# A0A287N846, Lipoyl-binding domain-containing protein, Hordeum vulgare

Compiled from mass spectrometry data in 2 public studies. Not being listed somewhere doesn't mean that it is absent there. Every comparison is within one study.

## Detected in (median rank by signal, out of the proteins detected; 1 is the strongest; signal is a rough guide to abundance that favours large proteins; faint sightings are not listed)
- root  no. 450 of 1900 (1 study)
- shoot  no. 560 of 1800 (1 study)
- root tip  no. 1600 of 3900 (1 study)

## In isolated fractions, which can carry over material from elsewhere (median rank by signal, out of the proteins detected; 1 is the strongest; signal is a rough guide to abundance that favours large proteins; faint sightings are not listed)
- root tip, chromosome-depleted fraction  no. 990 of 4200 (1 study)